RHTO_04072 (ATP-dependent rna helicase dhx8), Rhodotorula toruloides

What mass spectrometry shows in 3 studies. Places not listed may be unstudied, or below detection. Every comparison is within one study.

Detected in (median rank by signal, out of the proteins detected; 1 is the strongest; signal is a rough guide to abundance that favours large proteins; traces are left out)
cultured cells; rank 1500 of 2800 (3 studies, 1200 to 1600)

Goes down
Rhodotorula toruloides cells grown on xylose in batch bioreactors | 120 h stationary phase vs 48 h exponential phase | 1.6x (n=3)
Rhodotorula toruloides cells grown on xylose in batch bioreactors | 168 h late stationary phase vs 48 h exponential phase | 1.6x (n=3)